At5g57860 (MTI20.11) in Arabidopsis thaliana

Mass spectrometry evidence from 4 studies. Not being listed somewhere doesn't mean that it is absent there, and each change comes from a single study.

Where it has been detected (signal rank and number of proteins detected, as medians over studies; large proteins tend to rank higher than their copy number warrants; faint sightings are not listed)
- whole plant; #2400 of 10000 (1 study)
- seed; #3600 of 7800 (1 study)

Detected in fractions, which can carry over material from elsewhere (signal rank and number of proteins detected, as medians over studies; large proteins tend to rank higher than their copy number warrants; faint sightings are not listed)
- cell suspension culture, soluble fraction; #1200 of 6000 (1 study)
- seed, monosomes; #1500 of 6300 (1 study)

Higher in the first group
- Cvi-0 vs Col-0, imbibed seeds, monosomal fraction — seeds of Arabidopsis thaliana accession Cvi-0 vs seeds of Arabidopsis thaliana accession Col-0 — 3.4-fold (n=3)